# Oryza sativa RPL9 Large ribosomal subunit protein uL6

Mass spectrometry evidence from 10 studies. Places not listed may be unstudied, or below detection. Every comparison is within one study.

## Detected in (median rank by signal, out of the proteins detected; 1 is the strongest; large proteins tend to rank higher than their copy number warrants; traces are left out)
* cultured cells — rank 45 of 1900 (1 study)
* seedling — rank 270 of 4200 (1 study)
* shoot — rank 330 of 4300 (1 study)
* shoot (Oryza sativa with Rhizoctonia solani) — rank 340 of 4300 (1 study)
* seed — rank 500 of 6000 (1 study)
* leaf — rank 540 of 6200 (5 studies, 260 to 2400)
* leaf (Oryza sativa with Magnaporthe oryzae) — rank 460 of 2300 (1 study)
* anther — rank 680 of 1700 (1 study)

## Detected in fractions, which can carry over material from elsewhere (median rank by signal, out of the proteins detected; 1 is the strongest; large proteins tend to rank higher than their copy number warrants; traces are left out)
* shoot, extracellular vesicles — rank 190 of 3900 (1 study)
* shoot, extracellular vesicles (Oryza sativa with Rhizoctonia solani) — rank 270 of 3300 (1 study)
* mature grain, starch granules — rank 210 of 1200 (1 study)